# Caenorhabditis elegans mlt-8 (Uncharacterized protein)

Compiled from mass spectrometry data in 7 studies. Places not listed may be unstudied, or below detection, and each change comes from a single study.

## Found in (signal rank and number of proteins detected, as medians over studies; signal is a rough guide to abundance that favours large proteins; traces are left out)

larva — #880 of 3300 (1 study)
young adult — #1400 of 4900 (1 study)
whole animal — #2800 of 5200 (2 studies, 2700 to 2800)
whole organism — #3100 of 5200 (2 studies, 2800 to 3400)

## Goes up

L3 larvae (exiting dauer) vs dauer larvae, in whole daf-2(e1370) mutant Caenorhabditis elegans larvae: 42× (n=3)
ufd-3 mutant vs wild type, in whole Caenorhabditis elegans worms: 1.7× (n=3)
metformin (100 mM) vs untreated, in wild-type worms, in whole wild-type Caenorhabditis elegans worms grown on E. coli: 2.1× (n=3)

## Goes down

UV-B (60 mJ/cm2, 6 h) vs mock treatment, in whole L1 larvae of Caenorhabditis elegans (wild type N2): 120× (n=5)
UV-B (60 mJ/cm2, 6 h) vs mock treatment, in whole L1 larvae of Caenorhabditis elegans lin-52(n771) mutants: 140× (n=5)